**LOC_Os10g35250 Hydroxyproline-rich glycoprotein family protein, putative, expressed in Oryza sativa**

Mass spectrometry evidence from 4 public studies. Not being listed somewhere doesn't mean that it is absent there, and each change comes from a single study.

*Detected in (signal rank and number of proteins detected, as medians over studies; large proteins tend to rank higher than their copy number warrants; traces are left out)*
* leaf  no. 730 of 4500 (2 studies, 590 to 870)
* leaf (Oryza sativa with Magnaporthe oryzae)  no. 580 of 2300 (1 study)
* shoot  no. 1600 of 4300 (1 study)
* anther  no. 1000 of 1700 (1 study)
* shoot (Oryza sativa with Rhizoctonia solani)  no. 1800 of 4300 (1 study)